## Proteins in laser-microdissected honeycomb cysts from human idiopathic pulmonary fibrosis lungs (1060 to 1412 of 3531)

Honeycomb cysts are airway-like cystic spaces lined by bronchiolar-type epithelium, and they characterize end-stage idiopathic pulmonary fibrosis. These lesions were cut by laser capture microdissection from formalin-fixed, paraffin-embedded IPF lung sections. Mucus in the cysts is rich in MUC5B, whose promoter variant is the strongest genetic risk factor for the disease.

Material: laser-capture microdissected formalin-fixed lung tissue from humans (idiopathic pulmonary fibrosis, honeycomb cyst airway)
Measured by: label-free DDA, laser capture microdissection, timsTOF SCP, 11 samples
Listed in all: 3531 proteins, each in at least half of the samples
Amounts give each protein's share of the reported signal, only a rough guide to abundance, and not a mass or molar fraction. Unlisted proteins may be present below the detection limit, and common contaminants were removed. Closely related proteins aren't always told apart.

MACROH2A2: 150 ppm; PFN2: 150 ppm; SLC25A12: 150 ppm, detected in 10 of 11; VASP: 150 ppm; DIAPH1: 150 ppm; RAB1B: 150 ppm; SART3: 140 ppm; ALDH16A1: 140 ppm; OXCT1: 140 ppm; GMPPB: 140 ppm, detected in 10 of 11; MAP1B: 140 ppm; SUMO2: 140 ppm; TARS1: 140 ppm, detected in 10 of 11; MGST1: 140 ppm; HUWE1: 140 ppm, detected in 10 of 11; PSMD13: 140 ppm; ACBD3: 140 ppm; NDRG2: 140 ppm; TBCA: 140 ppm; CPT1A: 140 ppm; HSD17B12: 140 ppm; LANCL1: 140 ppm; MAT2A: 140 ppm; ABCD3: 140 ppm, detected in 10 of 11; ITPR3: 140 ppm; RPS15: 140 ppm, detected in 10 of 11; SRP72: 140 ppm, detected in 9 of 11; STAT3: 140 ppm, detected in 10 of 11; PREP: 140 ppm.
LRRC47: 140 ppm; HNRNPUL1: 140 ppm; SCEL: 140 ppm; PRPS1: 140 ppm, detected in 10 of 11; PSMD4: 140 ppm, detected in 10 of 11; IMPA1: 140 ppm; CFAP45: 140 ppm, detected in 10 of 11; KIF21A: 140 ppm, detected in 10 of 11; SAXO2: 140 ppm, detected in 10 of 11; EFHD2: 140 ppm; SEC61B: 140 ppm; SEC13: 140 ppm; GALM: 140 ppm; GBA1: 140 ppm; CKMT1A: 140 ppm; AP1G1: 140 ppm; PCCB: 140 ppm, detected in 10 of 11; CTSH: 140 ppm; SUB1: 140 ppm; PAPSS1: 140 ppm; PRKAA1: 140 ppm, detected in 10 of 11; OLA1: 140 ppm, detected in 10 of 11; COMT: 140 ppm; EEA1: 140 ppm, detected in 10 of 11; CSDE1: 140 ppm, detected in 10 of 11; NAPSA: 140 ppm; ERGIC1: 140 ppm; STXBP2: 140 ppm; PPP1R7: 140 ppm, detected in 10 of 11.
EIF4E: 140 ppm, detected in 10 of 11; RCC1: 140 ppm; DEK: 140 ppm, detected in 10 of 11; UQCRFS1: 130 ppm; ALOX5AP: 130 ppm, detected in 10 of 11; RAD50: 130 ppm, detected in 10 of 11; HSPA4L: 130 ppm, detected in 10 of 11; CFH: 130 ppm; RPS6KA3: 130 ppm; GSPT1: 130 ppm, detected in 10 of 11; EIF5B: 130 ppm, detected in 10 of 11; PDLIM5: 130 ppm, detected in 10 of 11; CD59: 130 ppm, detected in 10 of 11; PSMD12: 130 ppm, detected in 9 of 11; OCIAD1: 130 ppm; DNAI1: 130 ppm, detected in 8 of 11; S100A16: 130 ppm; SRRT: 130 ppm, detected in 10 of 11; GLO1: 130 ppm, detected in 10 of 11; RPS7: 130 ppm, detected in 10 of 11; SNX1: 130 ppm; MIA2: 130 ppm, detected in 10 of 11; ETF1: 130 ppm, detected in 10 of 11; SH2D4A: 130 ppm, detected in 7 of 11; SERPINB2: 130 ppm; XPO7: 130 ppm; RAB27A: 130 ppm; SPAG6: 130 ppm, detected in 10 of 11; FNTA: 130 ppm, detected in 9 of 11.
RPS17: 130 ppm, detected in 10 of 11; CLIP1: 130 ppm, detected in 8 of 11; SPATA18: 130 ppm; ESYT1: 130 ppm; PITHD1: 130 ppm; SCCPDH: 130 ppm, detected in 10 of 11; SRSF9: 130 ppm, detected in 10 of 11; PAFAH1B3: 130 ppm, detected in 10 of 11; CD63: 130 ppm; ADSS2: 130 ppm, detected in 10 of 11; CAPRIN1: 130 ppm, detected in 10 of 11; PRMT5: 130 ppm; PBXIP1: 130 ppm; BCLAF1: 130 ppm, detected in 10 of 11; PAFAH1B1: 130 ppm, detected in 10 of 11; RSPH9: 130 ppm, detected in 10 of 11; SCYL1: 130 ppm; TMED2: 130 ppm, detected in 9 of 11; TM9SF4: 130 ppm, detected in 10 of 11; PMM2: 130 ppm, detected in 10 of 11; HMGB3: 130 ppm; PSMB7: 130 ppm; EHD2: 130 ppm; ACSF2: 130 ppm, detected in 10 of 11; SRP14: 130 ppm, detected in 10 of 11; LEO1: 130 ppm, detected in 9 of 11; CPA4: 130 ppm; RPL9: 130 ppm; CSRP1: 130 ppm.
CFAP52: 130 ppm, detected in 10 of 11; GRIPAP1: 130 ppm, detected in 8 of 11; RPL17: 120 ppm, detected in 10 of 11; CST3: 120 ppm, detected in 10 of 11; LYN: 120 ppm; EIF3D: 120 ppm, detected in 10 of 11; NHERF2: 120 ppm; FARSB: 120 ppm, detected in 10 of 11; ME2: 120 ppm, detected in 10 of 11; PDCD4: 120 ppm, detected in 10 of 11; PLEKHS1: 120 ppm, detected in 9 of 11; GATD3B: 120 ppm; PCM1: 120 ppm, detected in 10 of 11; DYNC1LI2: 120 ppm, detected in 10 of 11; AP2B1: 120 ppm; NDRG1: 120 ppm; AFG3L2: 120 ppm; CTBP1: 120 ppm, detected in 10 of 11; EPX: 120 ppm, detected in 9 of 11; HDGFL3: 120 ppm, detected in 8 of 11; API5: 120 ppm, detected in 10 of 11; LRP1: 120 ppm, detected in 7 of 11; FARSA: 120 ppm; CDC5L: 120 ppm, detected in 10 of 11; DNAJB1: 120 ppm; ATAD1: 120 ppm, detected in 6 of 11; MYO5C: 120 ppm, detected in 10 of 11; TJP1: 120 ppm; UBA2: 120 ppm.
NARS1: 120 ppm; DPCD: 120 ppm, detected in 10 of 11; CAVIN1: 120 ppm; APPL2: 120 ppm, detected in 10 of 11; SLC4A1: 120 ppm, detected in 10 of 11; RPL36: 120 ppm, detected in 10 of 11; DLG1: 120 ppm; CDK5RAP3: 120 ppm, detected in 10 of 11; PSPC1: 120 ppm, detected in 10 of 11; CNPY2: 120 ppm; IGKV3-7: 120 ppm; LNPK: 120 ppm, detected in 10 of 11; CTSG: 120 ppm; CPNE1: 120 ppm, detected in 10 of 11; STARD10: 120 ppm; SARS1: 120 ppm, detected in 10 of 11; MGST2: 120 ppm; STRAP: 120 ppm, detected in 10 of 11; SRP68: 120 ppm, detected in 10 of 11; TFAM: 120 ppm; RALGAPA2: 120 ppm; DNAH6: 120 ppm, detected in 9 of 11; GPX4: 120 ppm, detected in 10 of 11; ACAD9: 120 ppm, detected in 9 of 11; PICALM: 120 ppm, detected in 10 of 11; TM9SF2: 120 ppm, detected in 10 of 11; PPA2: 120 ppm, detected in 10 of 11; GOSR1: 120 ppm, detected in 6 of 11; GNAS: 120 ppm.
HSPA2: 120 ppm; WFS1: 120 ppm; PSMB8: 120 ppm; TXNDC17: 120 ppm; GALNT2: 120 ppm, detected in 10 of 11; ODAD3: 110 ppm, detected in 9 of 11; PNP: 110 ppm; SRPRB: 110 ppm; RAB25: 110 ppm, detected in 10 of 11; SLTM: 110 ppm; RBM39: 110 ppm; EPB41: 110 ppm, detected in 9 of 11; DDX42: 110 ppm, detected in 10 of 11; ISOC2: 110 ppm; RAB18: 110 ppm, detected in 10 of 11; VPS4B: 110 ppm; EIF6: 110 ppm; NBAS: 110 ppm; COL7A1: 110 ppm, detected in 10 of 11; PUF60: 110 ppm, detected in 10 of 11; ACTG1: 110 ppm; ZYX: 110 ppm; RMDN3: 110 ppm; SF1: 110 ppm, detected in 10 of 11; SNRPN: 110 ppm; MAL2: 110 ppm; CYCS: 110 ppm, detected in 10 of 11; GNPDA1: 110 ppm, detected in 10 of 11; TPD52L2: 110 ppm.
MECP2: 110 ppm, detected in 10 of 11; IFT57: 110 ppm, detected in 10 of 11; RPS28: 110 ppm; ARFGAP1: 110 ppm, detected in 10 of 11; ATP13A1: 110 ppm; MAGOHB: 110 ppm, detected in 10 of 11; DSG2: 110 ppm, detected in 10 of 11; CYP4X1: 110 ppm; PAK2: 110 ppm, detected in 9 of 11; CD44: 110 ppm; TCEA1: 110 ppm, detected in 10 of 11; IGF2BP2: 110 ppm; TUBB2B: 110 ppm; SUCLA2: 110 ppm, detected in 9 of 11; SWAP70: 110 ppm; ARFIP1: 110 ppm; EIF5: 110 ppm; OPA1: 110 ppm, detected in 10 of 11; PRRC1: 110 ppm; ATP5F1EP2: 110 ppm, detected in 10 of 11; CFAP20: 110 ppm; ATP2A3: 110 ppm; EIF3G: 110 ppm, detected in 10 of 11; RTN4: 110 ppm; NDUFA13: 110 ppm; PLEKHA5: 110 ppm, detected in 9 of 11; ZNF185: 110 ppm, detected in 10 of 11; NDUFB4: 110 ppm; SMARCA5: 110 ppm.
SMARCC2: 110 ppm; TRIP11: 110 ppm, detected in 10 of 11; EMD: 110 ppm; MBNL1: 110 ppm; CST6: 110 ppm; MESD: 110 ppm, detected in 8 of 11; NUTF2: 110 ppm; ARF5: 110 ppm; SCRN1: 110 ppm; ST6GAL1: 110 ppm, detected in 7 of 11; LGALS9: 110 ppm; GUF1: 110 ppm, detected in 8 of 11; PPP1CB: 110 ppm; DYNC1LI1: 110 ppm; MYCBP: 100 ppm, detected in 10 of 11; SLC25A4: 100 ppm; TFG: 100 ppm, detected in 10 of 11; NOMO1: 100 ppm, detected in 10 of 11; ADAR: 100 ppm, detected in 10 of 11; QDPR: 100 ppm; ANPEP: 100 ppm, detected in 9 of 11; CPSF6: 100 ppm; SACM1L: 100 ppm; RAB21: 100 ppm; CCDC88C: 100 ppm, detected in 9 of 11; SUCLG1: 100 ppm, detected in 10 of 11; SAMM50: 100 ppm, detected in 10 of 11; SKP1: 100 ppm; ABCE1: 100 ppm.
MUC1: 100 ppm, detected in 10 of 11; DNAJB11: 100 ppm, detected in 10 of 11; KLC4: 100 ppm, detected in 10 of 11; CCAR1: 100 ppm, detected in 10 of 11; COPS4: 100 ppm; ANXA8L1: 100 ppm, detected in 10 of 11; FAM3C: 100 ppm, detected in 10 of 11; DNAJA1: 100 ppm, detected in 10 of 11; PSMB9: 100 ppm; SNRNP70: 100 ppm; BAX: 100 ppm; H1-10: 100 ppm; VTA1: 100 ppm; TIAL1: 100 ppm; TMEM109: 100 ppm; PSMD6: 100 ppm, detected in 10 of 11; TOMM20: 100 ppm; RTCA: 99 ppm, detected in 10 of 11; TPP1: 99 ppm; PSMC4: 99 ppm; MUC5AC: 99 ppm, detected in 10 of 11; ROPN1L: 99 ppm; CFAP58: 99 ppm, detected in 10 of 11; ILK: 99 ppm; ATXN10: 99 ppm, detected in 9 of 11; SYNGR2: 99 ppm; PSMD14: 99 ppm; CAPN13: 98 ppm, detected in 8 of 11; EHD1: 98 ppm.
ETHE1: 98 ppm, detected in 10 of 11; ESD: 98 ppm, detected in 9 of 11; GAA: 98 ppm; EPS8L1: 98 ppm, detected in 10 of 11; FXR1: 98 ppm, detected in 10 of 11; PTPN6: 98 ppm, detected in 10 of 11; AQP5: 98 ppm; ACTL6A: 97 ppm, detected in 10 of 11; SERPINB5: 97 ppm, detected in 8 of 11; PMPCA: 97 ppm; AOC3: 97 ppm; HSD17B8: 97 ppm, detected in 10 of 11; EXOC4: 97 ppm, detected in 10 of 11; POLR2A: 97 ppm, detected in 10 of 11; PCBD1: 97 ppm; IPO5: 97 ppm, detected in 10 of 11; PTGFRN: 97 ppm; UAP1: 97 ppm, detected in 9 of 11; FAF2: 97 ppm, detected in 10 of 11; SNX5: 97 ppm, detected in 10 of 11; DYNLL1: 97 ppm, detected in 10 of 11; PURA: 96 ppm, detected in 10 of 11; UQCRB: 96 ppm, detected in 10 of 11; F11R: 96 ppm, detected in 10 of 11; SSH3: 96 ppm, detected in 9 of 11; BZW1: 96 ppm, detected in 8 of 11; AP2M1: 96 ppm; MTCH2: 96 ppm; SFXN1: 96 ppm, detected in 10 of 11.
THUMPD1: 96 ppm, detected in 10 of 11; IGKV3D-11: 96 ppm; NDUFS7: 96 ppm, detected in 10 of 11; ADK: 95 ppm; KLC1: 95 ppm, detected in 10 of 11; IGKV2-28: 95 ppm; ENSA: 95 ppm, detected in 8 of 11; FDPS: 95 ppm; G3BP1: 95 ppm; LLGL2: 95 ppm; MMUT: 94 ppm, detected in 10 of 11; OSCP1: 94 ppm, detected in 9 of 11; CHTOP: 94 ppm; PCNP: 94 ppm, detected in 10 of 11; TNPO1: 94 ppm; PMPCB: 94 ppm, detected in 10 of 11; COPG2: 94 ppm, detected in 10 of 11; SH3BGRL: 94 ppm; NME7: 94 ppm, detected in 10 of 11; MTAP: 94 ppm, detected in 9 of 11; SH3GLB1: 94 ppm, detected in 10 of 11; STAM2: 94 ppm, detected in 7 of 11; C1QBP: 94 ppm; SULT1A1: 94 ppm; IMPDH2: 93 ppm, detected in 10 of 11; PNN: 93 ppm, detected in 10 of 11; PPP3CA: 93 ppm, detected in 10 of 11; SDHB: 93 ppm, detected in 10 of 11; SPCS2: 93 ppm.
IFT70A: 93 ppm, detected in 9 of 11; NCOA5: 93 ppm, detected in 10 of 11; EIF1AY: 93 ppm, detected in 10 of 11; GRHPR: 92 ppm; ALDH1A2: 92 ppm, detected in 9 of 11.